**F11 (Coagulation factor XI), Mus musculus [Q91Y47]**

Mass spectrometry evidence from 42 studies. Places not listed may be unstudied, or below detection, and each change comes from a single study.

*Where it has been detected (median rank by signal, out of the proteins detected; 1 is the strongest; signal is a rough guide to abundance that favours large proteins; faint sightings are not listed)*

* blood plasma  rank 350 of 830 (5 studies, 220 to 490)
* ascites  rank 490 of 1500 (2 studies, 340 to 640)
* synovial fluid  rank 660 of 2000 (1 study)
* blood serum  rank 440 of 840 (3 studies, 240 to 450)
* liver  rank 3300 of 6400 (23 studies, middle half 2400 to 4000)
* hepatocytes  rank 4200 of 7100 (2 studies, 3800 to 4700)

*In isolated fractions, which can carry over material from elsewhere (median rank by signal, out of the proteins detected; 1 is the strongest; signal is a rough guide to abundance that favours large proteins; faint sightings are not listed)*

* blood plasma, extracellular vesicles  rank 57 of 1500 (1 study)
* blood serum, depleted of abundant proteins  rank 140 of 1700 (2 studies, 21 to 260)
* blood serum, glycoprotein enrichment  rank 180 of 600 (1 study)

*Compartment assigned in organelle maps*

* plasma membrane  liver

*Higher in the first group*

* mitochondria isolated from liver of adult C3H/HeJ mice; DEN-induced tumor vs saline-treated liver: 2.7× (n=8)
* mitochondria isolated from liver of adult C3H/HeJ mice; DEN-induced tumor vs nontumor tissue of DEN-treated mice: 4× (n=9)
* liver of mice; HPRT1 DsiRNA lipid nanoparticles vs no lipid nanoparticles, wild type: 2× (n=3)

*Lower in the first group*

* blood plasma of C57BL/6 (Black) mice; 12 days after Trypanosoma brucei brucei infection vs before infection, in control Black mice: 2.6× (n=3)
* blood plasma of haptoglobin-knockout mice; 12 days after Trypanosoma brucei brucei infection vs before infection, in haptoglobin-knockout mice: 5.8× (n=3)
* kidney of C57BL/6J mice; 4 weeks vs 1 week of age: 1.6× (n=10)
* liver of C57BL/6J mice; 4 weeks vs 1 week of age: 1.5× (n=10)
* livers of adult female mice after 24 h fasting; hepatocyte Tsc1 knockout with RagA GTP vs wild type: 1.7× (n=4)
* liver of mice; liver-specific Lonp1 knockout vs wild type: 2.1× (n=3)

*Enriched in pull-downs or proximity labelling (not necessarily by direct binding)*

* pull-downs with avidin beads from mouse liver lysate; RACK2 pull-down vs beads without RACK2, both with 10 uM KIKIC peptide: 2.5× (n=2)